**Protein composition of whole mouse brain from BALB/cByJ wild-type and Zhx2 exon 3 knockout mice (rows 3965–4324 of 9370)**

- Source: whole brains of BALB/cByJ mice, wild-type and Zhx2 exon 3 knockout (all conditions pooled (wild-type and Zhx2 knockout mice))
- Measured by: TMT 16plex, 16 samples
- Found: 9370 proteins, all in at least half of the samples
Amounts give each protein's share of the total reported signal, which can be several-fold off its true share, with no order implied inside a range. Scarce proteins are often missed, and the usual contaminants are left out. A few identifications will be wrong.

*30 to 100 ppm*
{"symbol": "Aamdc", "protein_id": "Q8R0P4"}
{"symbol": "Aatf", "protein_id": "Q9JKX4"}
{"symbol": "Aatk", "protein_id": "Q80YE4"}
{"symbol": "Abcg2", "protein_id": "Q7TMS5"}
{"symbol": "Acbd5", "protein_id": "Q5XG73"}
{"symbol": "Adap2", "protein_id": "Q8R2V5"}
{"symbol": "Alpl", "protein_id": "P09242"}
{"symbol": "Amfr", "protein_id": "Q9R049"}
{"symbol": "Ankrd13d", "protein_id": "Q6PD24"}
{"symbol": "Ankrd44", "protein_id": "B2RXR6"}
{"symbol": "Apc2", "protein_id": "Q9Z1K7"}
{"symbol": "Arap1", "protein_id": "Q4LDD4"}
{"symbol": "Arf4", "protein_id": "P61750"}
{"symbol": "Arhgap20", "protein_id": "Q6IFT4"}
{"symbol": "Arhgef28", "protein_id": "P97433"}
{"symbol": "Arl1", "protein_id": "P61211"}
{"symbol": "Armh3", "protein_id": "Q6PD19"}
{"symbol": "Arrb2", "protein_id": "Q91YI4"}
{"symbol": "Atg2a", "protein_id": "Q6P4T0"}
{"symbol": "Atg5", "protein_id": "Q99J83"}
{"symbol": "Atp1a4", "protein_id": "Q9WV27"}
{"symbol": "Atp6v0c", "protein_id": "P63082"}
{"symbol": "Atpaf1", "protein_id": "Q811I0"}
{"symbol": "Atrn", "protein_id": "Q9WU60"}
{"symbol": "Avil", "protein_id": "O88398"}
{"symbol": "Babam1", "protein_id": "Q3UI43"}
{"symbol": "Bbs7", "protein_id": "Q8K2G4"}
{"symbol": "Bcl2l2", "protein_id": "P70345"}
{"symbol": "Bod1", "protein_id": "Q5SQY2"}
{"symbol": "Bola2", "protein_id": "Q8BGS2"}
{"symbol": "Brd2", "protein_id": "Q7JJ13"}
{"symbol": "Bsdc1", "protein_id": "Q80Y55"}
{"symbol": "Bud31", "protein_id": "Q6PGH1"}
{"symbol": "C2cd2", "protein_id": "E9Q3C1"}
{"symbol": "C4b", "protein_id": "P01029"}
{"symbol": "Cab39l", "protein_id": "Q9DB16"}
{"symbol": "Camk2n2", "protein_id": "Q78WH7"}
{"symbol": "Camta1", "protein_id": "A2A891"}
{"symbol": "Cars2", "protein_id": "Q8BYM8"}
{"symbol": "Cast", "protein_id": "P51125"}
{"symbol": "Cavin2", "protein_id": "Q63918"}
{"symbol": "Cbarp", "protein_id": "Q66L44"}
{"symbol": "Cd200", "protein_id": "O54901"}
{"symbol": "Cdk19", "protein_id": "Q8BWD8"}
{"symbol": "Chmp2b", "protein_id": "Q8BJF9"}
{"symbol": "Chp1", "protein_id": "P61022"}
{"symbol": "Clcc1", "protein_id": "Q99LI2"}
{"symbol": "Cog2", "protein_id": "Q921L5"}
{"symbol": "Coil", "protein_id": "Q5SU73"}
{"symbol": "Col6a1", "protein_id": "Q04857"}
{"symbol": "Coq6", "protein_id": "Q8R1S0"}
{"symbol": "Cpped1", "protein_id": "Q8BFS6"}
{"symbol": "Cpsf3", "protein_id": "Q9QXK7"}
{"symbol": "Crip1", "protein_id": "P63254"}
{"symbol": "Csmd1", "protein_id": "Q923L3"}
{"symbol": "Cstf2", "protein_id": "Q8BIQ5"}
{"symbol": "Cwf19l1", "protein_id": "Q8CI33"}
{"symbol": "Cyp51a1", "protein_id": "Q8K0C4"}
{"symbol": "Dao", "protein_id": "P18894"}
{"symbol": "Dcaf5", "protein_id": "Q80T85"}
{"symbol": "Dctn6", "protein_id": "Q9WUB4"}
{"symbol": "Dcun1d3", "protein_id": "Q8K0V2"}
{"symbol": "Ddx18", "protein_id": "Q8K363"}
{"symbol": "Ddx20", "protein_id": "Q9JJY4"}
{"symbol": "Ddx41", "protein_id": "Q91VN6"}
{"symbol": "Dennd11", "protein_id": "Q3UHG7"}
{"symbol": "Dffa", "protein_id": "O54786"}
{"symbol": "Dhrs7b", "protein_id": "Q99J47"}
{"symbol": "Dmac2l", "protein_id": "Q9CRA7"}
{"symbol": "Dmwd", "protein_id": "Q08274"}
{"symbol": "Dock5", "protein_id": "B2RY04"}
{"symbol": "Dop1a", "protein_id": "Q8BL99"}
{"symbol": "Dop1b", "protein_id": "Q3UHQ6"}
{"symbol": "Dpcd", "protein_id": "Q8BPA8"}
{"symbol": "Dpp7", "protein_id": "Q9ET22"}
{"symbol": "Dzip3", "protein_id": "Q7TPV2"}
{"symbol": "Ebna1bp2", "protein_id": "Q9D903"}
{"symbol": "Edf1", "protein_id": "Q9JMG1"}
{"symbol": "Eif3k", "protein_id": "Q9DBZ5"}
{"symbol": "Eif4e2", "protein_id": "Q8BMB3"}
{"symbol": "Eif4enif1", "protein_id": "Q9EST3"}
{"symbol": "Emb", "protein_id": "P21995"}
{"symbol": "Emd", "protein_id": "O08579"}
{"symbol": "Entpd6", "protein_id": "Q3U0P5"}
{"symbol": "Eny2", "protein_id": "Q9JIX0"}
{"symbol": "Eps8l2", "protein_id": "Q99K30"}
{"symbol": "Ewsr1", "protein_id": "Q61545"}
{"symbol": "F3", "protein_id": "P20352"}
{"symbol": "Fads2", "protein_id": "Q9Z0R9"}
{"symbol": "Fam168a", "protein_id": "Q8BGZ2"}
{"symbol": "Fam169a", "protein_id": "Q5XG69"}
{"symbol": "Fam234b", "protein_id": "Q8BYI8"}
{"symbol": "Far1", "protein_id": "Q922J9"}
{"symbol": "Fbxo3", "protein_id": "Q9DC63"}
{"symbol": "Fbxo42", "protein_id": "Q6PDJ6"}
{"symbol": "Fbxo6", "protein_id": "Q9QZN4"}
{"symbol": "Fdx2", "protein_id": "Q9CPW2"}
{"symbol": "Fen1", "protein_id": "P39749"}
{"symbol": "Fgfr1op2", "protein_id": "Q9CRA9"}
{"symbol": "Fhip2a", "protein_id": "Q8CDM8"}
{"symbol": "Fip1l1", "protein_id": "Q9D824"}
{"symbol": "Fkbp2", "protein_id": "P45878"}
{"symbol": "Flrt3", "protein_id": "Q8BGT1"}
{"symbol": "Fndc3a", "protein_id": "Q8BX90"}
{"symbol": "Fntb", "protein_id": "Q8K2I1"}
{"symbol": "Fyco1", "protein_id": "Q8VDC1"}
{"symbol": "Fyttd1", "protein_id": "Q91Z49"}
{"symbol": "Gab1", "protein_id": "Q9QYY0"}
{"symbol": "Gatb", "protein_id": "Q99JT1"}
{"symbol": "Gba1", "protein_id": "P17439"}
{"symbol": "Gc", "protein_id": "P21614"}
{"symbol": "Gfer", "protein_id": "P56213"}
{"symbol": "Gid8", "protein_id": "Q9D7M1"}
{"symbol": "Glmn", "protein_id": "Q8BZM1"}
{"symbol": "Gmds", "protein_id": "Q8K0C9"}
{"symbol": "Gnb4", "protein_id": "P29387"}
{"symbol": "Gng10", "protein_id": "Q9CXP8"}
{"symbol": "Grb10", "protein_id": "Q60760"}
{"symbol": "Grm4", "protein_id": "Q68EF4"}
{"symbol": "Gspt2", "protein_id": "Q149F3"}
{"symbol": "Gtf2b", "protein_id": "P62915"}
{"symbol": "Gtf2e2", "protein_id": "Q9D902"}
{"symbol": "Gyg1", "protein_id": "Q9R062"}
{"symbol": "H1-1", "protein_id": "P43275"}
{"symbol": "Haghl", "protein_id": "Q9DB32"}
{"symbol": "Hexa", "protein_id": "P29416"}
{"symbol": "Hspb1", "protein_id": "P14602"}
{"symbol": "Htatip2", "protein_id": "Q9Z2G9"}
{"symbol": "Hyi", "protein_id": "Q8R1F5"}
{"symbol": "Iah1", "protein_id": "Q9DB29"}
{"symbol": "Ift122", "protein_id": "Q6NWV3"}
{"symbol": "Ift74", "protein_id": "Q8BKE9"}
{"symbol": "Igdcc4", "protein_id": "Q9EQS9"}
{"symbol": "Ints6", "protein_id": "Q6PCM2"}
{"symbol": "Ip6k1", "protein_id": "Q6PD10"}
{"symbol": "Iqcb1", "protein_id": "Q8BP00"}
{"symbol": "Irf2bp1", "protein_id": "Q8R3Y8"}
{"symbol": "Isca1", "protein_id": "Q9D924"}
{"symbol": "Islr2", "protein_id": "Q5RKR3"}
{"symbol": "Isoc2a", "protein_id": "P85094"}
{"symbol": "Itih2", "protein_id": "Q61703"}
{"symbol": "Itih5", "protein_id": "Q8BJD1"}
{"symbol": "Kazn", "protein_id": "Q69ZS8"}
{"symbol": "Kcnab1", "protein_id": "P63143"}
{"symbol": "Kdm1a", "protein_id": "Q6ZQ88"}
{"symbol": "Kdm3b", "protein_id": "Q6ZPY7"}
{"symbol": "Kdsr", "protein_id": "Q6GV12"}
{"symbol": "Kiaa1671", "protein_id": "Q8BRV5"}
{"symbol": "Klhl11", "protein_id": "Q8CE33"}
{"symbol": "Kmt2d", "protein_id": "Q6PDK2"}
{"symbol": "Kpna3", "protein_id": "O35344"}
{"symbol": "Lactb2", "protein_id": "Q99KR3"}
{"symbol": "Lamtor1", "protein_id": "Q9CQ22"}
{"symbol": "Larp6", "protein_id": "Q8BN59"}
{"symbol": "Larp7", "protein_id": "Q05CL8"}
{"symbol": "Lig3", "protein_id": "P97386"}
{"symbol": "Lpin2", "protein_id": "Q99PI5"}
{"symbol": "Lrch1", "protein_id": "P62046"}
{"symbol": "Lrp1b", "protein_id": "Q9JI18"}
{"symbol": "Lrrc8c", "protein_id": "Q8R502"}
{"symbol": "Lrrk2", "protein_id": "Q5S006"}
{"symbol": "Lrrtm2", "protein_id": "Q8BGA3"}
{"symbol": "Luc7l2", "protein_id": "Q7TNC4"}
{"symbol": "Ly6h", "protein_id": "Q9WUC3"}
{"symbol": "Lysmd1", "protein_id": "Q9D0E3"}
{"symbol": "Man2c1", "protein_id": "Q91W89"}
{"symbol": "Map4k3", "protein_id": "Q99JP0"}
{"symbol": "Mapkapk2", "protein_id": "P49138"}
{"symbol": "Matk", "protein_id": "P41242"}
{"symbol": "Mfsd6", "protein_id": "Q8CBH5"}
{"symbol": "Miga2", "protein_id": "Q8BK03"}
{"symbol": "Minpp1", "protein_id": "Q9Z2L6"}
{"symbol": "Mix23", "protein_id": "Q8R3Q6"}
{"symbol": "Mob4", "protein_id": "Q6PEB6"}
{"symbol": "Mpc1", "protein_id": "P63030"}
{"symbol": "Mrpl13", "protein_id": "Q9D1P0"}
{"symbol": "Mrpl41", "protein_id": "Q9CQN7"}
{"symbol": "Mrpl46", "protein_id": "Q9EQI8"}
{"symbol": "Mrpl49", "protein_id": "Q9CQ40"}
{"symbol": "Mrps10", "protein_id": "Q80ZK0"}
{"symbol": "Mtmr12", "protein_id": "Q80TA6"}
{"symbol": "Mtmr3", "protein_id": "Q8K296"}
{"symbol": "Mtmr9", "protein_id": "Q9Z2D0"}
{"symbol": "Mtr", "protein_id": "A6H5Y3"}
{"symbol": "Myo5b", "protein_id": "P21271"}
{"symbol": "Nat14", "protein_id": "Q8BVG8"}
{"symbol": "Ndufaf4", "protein_id": "Q9D1H6"}
{"symbol": "Nek9", "protein_id": "Q8K1R7"}
{"symbol": "Nell2", "protein_id": "Q61220"}
{"symbol": "Nf2", "protein_id": "P46662"}
{"symbol": "Nfia", "protein_id": "Q02780"}
{"symbol": "Nfix", "protein_id": "P70257"}
{"symbol": "Nfx1", "protein_id": "B1AY10"}
{"symbol": "Nkiras1", "protein_id": "Q8CEC5"}
{"symbol": "Noct", "protein_id": "O35710"}
{"symbol": "Nop16", "protein_id": "Q9CPT5"}
{"symbol": "Nt5c1a", "protein_id": "A3KFX0"}
{"symbol": "Nudt5", "protein_id": "Q9JKX6"}
{"symbol": "Nufip2", "protein_id": "Q5F2E7"}
{"symbol": "Nup35", "protein_id": "Q8R4R6"}
{"symbol": "Nvl", "protein_id": "Q9DBY8"}
{"symbol": "Obi1", "protein_id": "Q8K2Y0"}
{"symbol": "Ociad2", "protein_id": "Q9D8W7"}
{"symbol": "Ogfrl1", "protein_id": "Q8VE52"}
{"symbol": "Osbpl3", "protein_id": "Q9DBS9"}
{"symbol": "Osgep", "protein_id": "Q8BWU5"}
{"symbol": "Otud4", "protein_id": "B2RRE7"}
{"symbol": "Paf1", "protein_id": "Q8K2T8"}
{"symbol": "Pald1", "protein_id": "P70261"}
{"symbol": "Pam16", "protein_id": "Q9CQV1"}
{"symbol": "Paox", "protein_id": "Q8C0L6"}
{"symbol": "Patj", "protein_id": "Q63ZW7"}
{"symbol": "Pcmtd1", "protein_id": "P59913"}
{"symbol": "Pcyt1b", "protein_id": "Q811Q9"}
{"symbol": "Pdcd11", "protein_id": "Q6NS46"}
{"symbol": "Pde5a", "protein_id": "Q8CG03"}
{"symbol": "Pde8b", "protein_id": "E9Q4S1"}
{"symbol": "Pdgfrb", "protein_id": "P05622"}
{"symbol": "Pdlim1", "protein_id": "O70400"}
{"symbol": "Pex14", "protein_id": "Q9R0A0"}
{"symbol": "Pgbd5", "protein_id": "D3YZI9"}
{"symbol": "Pgghg", "protein_id": "Q8BP56"}
{"symbol": "Phf14", "protein_id": "Q9D4H9"}
{"symbol": "Phip", "protein_id": "Q8VDD9"}
{"symbol": "Phospho1", "protein_id": "Q8R2H9"}
{"symbol": "Pik3r2", "protein_id": "O08908"}
{"symbol": "Plekho2", "protein_id": "Q8K124"}
{"symbol": "Plppr3", "protein_id": "Q7TPB0"}
{"symbol": "Pmm2", "protein_id": "Q9Z2M7"}
{"symbol": "Pmvk", "protein_id": "Q9D1G2"}
{"symbol": "Pnkp", "protein_id": "Q9JLV6"}
{"symbol": "Pofut2", "protein_id": "Q8VHI3"}
{"symbol": "Polb", "protein_id": "Q8K409"}
{"symbol": "Pom121", "protein_id": "Q8K3Z9"}
{"symbol": "Ppcs", "protein_id": "Q8VDG5"}
{"symbol": "Ppif", "protein_id": "Q99KR7"}
{"symbol": "Ppm1k", "protein_id": "Q8BXN7"}
{"symbol": "Ppp1r10", "protein_id": "Q80W00"}
{"symbol": "Praf2", "protein_id": "Q9JIG8"}
{"symbol": "Preb", "protein_id": "Q9WUQ2"}
{"symbol": "Prkab2", "protein_id": "Q6PAM0"}
{"symbol": "Prmt3", "protein_id": "Q922H1"}
{"symbol": "Prpf18", "protein_id": "Q8BM39"}
{"symbol": "Prrc1", "protein_id": "Q3UPH1"}
{"symbol": "Psmb6", "protein_id": "Q60692"}
{"symbol": "Psmf1", "protein_id": "Q8BHL8"}
{"symbol": "Ptgfrn", "protein_id": "Q9WV91"}
{"symbol": "Ptms", "protein_id": "Q9D0J8"}
{"symbol": "Ptpn12", "protein_id": "P35831"}
{"symbol": "Ptpn4", "protein_id": "Q9WU22"}
{"symbol": "Ptprt", "protein_id": "Q99M80"}
{"symbol": "Q9CWU4", "protein_id": "Q9CWU4"}
{"symbol": "Rab24", "protein_id": "P35290"}
{"symbol": "Rab27b", "protein_id": "Q99P58"}
{"symbol": "Rab33b", "protein_id": "O35963"}
{"symbol": "Rab3d", "protein_id": "P35276"}
{"symbol": "Rab3ip", "protein_id": "Q68EF0"}
{"symbol": "Rab4a", "protein_id": "P56371"}
{"symbol": "Rap2c", "protein_id": "Q8BU31"}
{"symbol": "Rapgef5", "protein_id": "Q8C0Q9"}
{"symbol": "Rbbp4", "protein_id": "Q60972"}
{"symbol": "Rbck1", "protein_id": "Q9WUB0"}
{"symbol": "Rbm12b2", "protein_id": "Q66JV4"}
{"symbol": "Reln", "protein_id": "Q60841"}
{"symbol": "Rgs10", "protein_id": "Q9CQE5"}
{"symbol": "Ripor1", "protein_id": "Q68FE6"}
{"symbol": "Rnf31", "protein_id": "Q924T7"}
{"symbol": "Rnps1", "protein_id": "Q99M28"}
{"symbol": "Rpl34", "protein_id": "Q9D1R9"}
{"symbol": "Rplp1", "protein_id": "P47955"}
{"symbol": "Rps28", "protein_id": "P62858"}
{"symbol": "Rps6ka3", "protein_id": "P18654"}
{"symbol": "Rps6kb1", "protein_id": "Q8BSK8"}
{"symbol": "Rras", "protein_id": "P10833"}
{"symbol": "S1pr1", "protein_id": "O08530"}
{"symbol": "Sanbr", "protein_id": "Q68FF0"}
{"symbol": "Scfd2", "protein_id": "Q8BTY8"}
{"symbol": "Scg5", "protein_id": "P12961"}
{"symbol": "Sdhd", "protein_id": "Q9CXV1"}
{"symbol": "Sec24a", "protein_id": "Q3U2P1"}
{"symbol": "Seh1l", "protein_id": "Q8R2U0"}
{"symbol": "Sema4a", "protein_id": "Q62178"}
{"symbol": "Sf3a2", "protein_id": "Q62203"}
{"symbol": "Sh2b1", "protein_id": "Q91ZM2"}
{"symbol": "Sh3pxd2b", "protein_id": "A2AAY5"}
{"symbol": "Sh3rf1", "protein_id": "Q69ZI1"}
{"symbol": "Shisa6", "protein_id": "Q3UH99"}
{"symbol": "Slc22a23", "protein_id": "Q3UHH2"}
{"symbol": "Slc25a24", "protein_id": "Q8BMD8"}
{"symbol": "Slc25a40", "protein_id": "Q8BGP6"}
{"symbol": "Slc39a6", "protein_id": "Q8C145"}
{"symbol": "Slc6a7", "protein_id": "Q6PGE7"}
{"symbol": "Slc8a3", "protein_id": "S4R2P9"}
{"symbol": "Slitrk1", "protein_id": "Q810C1"}
{"symbol": "Slitrk3", "protein_id": "Q810B9"}
{"symbol": "Smg8", "protein_id": "Q8VE18"}
{"symbol": "Snrpa", "protein_id": "Q62189"}
{"symbol": "Snrpb2", "protein_id": "Q9CQI7"}
{"symbol": "Snrpd1", "protein_id": "P62315"}
{"symbol": "Snx12", "protein_id": "O70493"}
{"symbol": "Snx32", "protein_id": "Q80ZJ7"}
{"symbol": "Snx9", "protein_id": "Q91VH2"}
{"symbol": "Sorbs3", "protein_id": "Q9R1Z8"}
{"symbol": "Sorcs3", "protein_id": "Q8VI51"}
{"symbol": "Spata2", "protein_id": "Q8K004"}
{"symbol": "Spata2l", "protein_id": "Q8BNN1"}
{"symbol": "Spen", "protein_id": "Q62504"}
{"symbol": "Spin1", "protein_id": "Q61142"}
{"symbol": "Sqstm1", "protein_id": "Q64337"}
{"symbol": "Sst", "protein_id": "P60041"}
{"symbol": "Stag1", "protein_id": "Q9D3E6"}
{"symbol": "Stau1", "protein_id": "Q9Z108"}
{"symbol": "Steep1", "protein_id": "Q8VDP2"}
{"symbol": "Stk25", "protein_id": "Q9Z2W1"}
{"symbol": "Stx5", "protein_id": "Q8K1E0"}
{"symbol": "Surf1", "protein_id": "P09925"}
{"symbol": "Sv2c", "protein_id": "Q69ZS6"}
{"symbol": "Tcf20", "protein_id": "Q9EPQ8"}
{"symbol": "Tcf25", "protein_id": "Q8R3L2"}
{"symbol": "Tex10", "protein_id": "Q3URQ0"}
{"symbol": "Thoc5", "protein_id": "Q8BKT7"}
{"symbol": "Thsd7a", "protein_id": "Q69ZU6"}
{"symbol": "Thtpa", "protein_id": "Q8JZL3"}
{"symbol": "Tmcc3", "protein_id": "Q8R310"}
{"symbol": "Tmed4", "protein_id": "Q8R1V4"}
{"symbol": "Tmed9", "protein_id": "Q99KF1"}
{"symbol": "Tmem11", "protein_id": "Q8BK08"}
{"symbol": "Tmem201", "protein_id": "A2A8U2"}
{"symbol": "Tmem214", "protein_id": "Q8BM55"}
{"symbol": "Tmpo", "protein_id": "Q61033"}
{"symbol": "Tmx1", "protein_id": "Q8VBT0"}
{"symbol": "Tnk2", "protein_id": "O54967"}
{"symbol": "Tns2", "protein_id": "Q8CGB6"}
{"symbol": "Tor1a", "protein_id": "Q9ER39"}
{"symbol": "Tp53bp2", "protein_id": "Q8CG79"}
{"symbol": "Trip4", "protein_id": "Q9QXN3"}
{"symbol": "Trmt6", "protein_id": "Q8CE96"}
{"symbol": "Tspan2", "protein_id": "Q922J6"}
{"symbol": "Ttc1", "protein_id": "Q91Z38"}
{"symbol": "U2af1", "protein_id": "Q9D883"}
{"symbol": "Ube2d2/Ube2d3", "protein_id": "P62838"}
{"symbol": "Ube2g1", "protein_id": "P62254"}
{"symbol": "Ube2q1", "protein_id": "Q7TSS2"}
{"symbol": "Ube2r2", "protein_id": "Q6ZWZ2"}
{"symbol": "Urod", "protein_id": "P70697"}
{"symbol": "Usp46", "protein_id": "P62069"}
{"symbol": "Vps37b", "protein_id": "Q8R0J7"}
{"symbol": "Vrk1", "protein_id": "Q80X41"}
{"symbol": "Wapl", "protein_id": "Q65Z40"}
{"symbol": "Wdr45b", "protein_id": "Q9CR39"}
{"symbol": "Wdr77", "protein_id": "Q99J09"}
{"symbol": "Wnk3", "protein_id": "Q80XP9"}
{"symbol": "Wwox", "protein_id": "Q91WL8"}
{"symbol": "Yjefn3", "protein_id": "F6W8I0"}
{"symbol": "Zdhhc8", "protein_id": "Q5Y5T5"}
{"symbol": "Zfand2b", "protein_id": "Q91X58"}
{"symbol": "Znf365", "protein_id": "Q8BG89"}
{"symbol": "Znf598", "protein_id": "Q80YR4"}
{"symbol": "Zswim8", "protein_id": "Q3UHH1"}
{"symbol": "Zyx", "protein_id": "Q62523"}